Arabidopsis thaliana OST3B (Probable dolichyl-diphosphooligosaccharide--protein glycosyltransferase subunit 3B)

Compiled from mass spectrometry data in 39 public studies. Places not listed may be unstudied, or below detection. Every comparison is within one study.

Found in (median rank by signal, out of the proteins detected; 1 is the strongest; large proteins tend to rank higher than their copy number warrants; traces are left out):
• mature pollen: no. 490 of 3700 (1 study)
• root: no. 960 of 5700 (6 studies, 550 to 1900)
• cell suspension culture: no. 1200 of 4800 (1 study)
• cultured cells: no. 1200 of 3500 (3 studies, 940 to 1900)
• embryo: no. 900 of 1900 (1 study)
• seed: no. 1900 of 7800 (1 study)
• seedling: no. 1600 of 4200 (12 studies, middle half 1100 to 2300)
• shoot: no. 1700 of 4400 (5 studies, 1200 to 4200)
• leaf epidermis (Arabidopsis thaliana with Fusarium graminearum): no. 1700 of 3600 (1 study)
• leaf: no. 1700 of 3200 (4 studies, 1300 to 2200)
• rosette: no. 2100 of 4600 (2 studies, 1400 to 2900)
• whole plant: no. 2300 of 4600 (5 studies, 1500 to 3000)
• leaf epidermis: no. 2100 of 3700 (1 study)

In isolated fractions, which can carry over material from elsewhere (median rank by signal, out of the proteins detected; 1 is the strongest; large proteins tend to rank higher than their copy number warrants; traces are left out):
• seed, polysomes: no. 460 of 5300 (1 study)
• inflorescence, nuclei-enriched extract: no. 480 of 3200 (1 study)
• root, plasma membrane: no. 840 of 4800 (1 study)
• seed, monosomes: no. 1500 of 6300 (1 study)

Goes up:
• seedlings of Arabidopsis thaliana Col-0; 150 mM NaCl for 2 days vs untreated, in Col-0: 1.6× (n=3)

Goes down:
• Arabidopsis thaliana Col-0 plants; carbon starvation vs control with carbon: 2.3× (n=4)
• Arabidopsis thaliana plants; nitrogen starvation vs control with nitrogen, in atg5 knockout: 1.9× (n=4)
• Arabidopsis thaliana plants; carbon starvation vs control with carbon, in atg7 knockout: 1.6× (n=4)
• Arabidopsis thaliana plants; nitrogen starvation vs control with nitrogen, in atg7 knockout: 3.2× (n=4); this study has 2 more such comparisons